Bos taurus H3-5, Histone H3.3C

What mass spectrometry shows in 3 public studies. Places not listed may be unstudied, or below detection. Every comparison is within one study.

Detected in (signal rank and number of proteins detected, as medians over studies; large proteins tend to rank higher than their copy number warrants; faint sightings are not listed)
* cerebral cortex [no. 470 of 1200 (1 study)]
* arcuate nucleus [no. 990 of 4300 (1 study)]
* cottage cheese (microbial community with Bos taurus) [no. 410 of 700 (1 study)]